# N-Methylpipecolic acid

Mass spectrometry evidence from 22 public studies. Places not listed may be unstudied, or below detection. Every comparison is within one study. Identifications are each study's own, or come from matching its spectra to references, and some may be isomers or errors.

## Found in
- blood plasma (Homo sapiens)  8 studies
- feces (Homo sapiens)  3 studies
- skeletal muscle (Bos taurus)  2 studies
- blood serum (Homo sapiens)  2 studies
- urine (Homo sapiens)  2 studies
- blood serum (Mus musculus)  2 studies
- cultured cells (Eggerthella lenta)  1 study
- cultured cells (Fusobacterium nucleatum)  1 study
- blood serum (Homo sapiens with Plasmodium falciparum)  1 study
- liver (Homo sapiens)  1 study
- blood plasma (Mus musculus)  1 study
- blood plasma (Mus musculus with Plasmodium chabaudi)  1 study
- rumen fluid (Ovis aries)  1 study
- feces (microbial community with Homo sapiens)  1 study

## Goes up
- pasture-finished vs grain-finished, in cooked pectoralis profundus muscle of Black Angus cattle: 3.3-fold (n=18)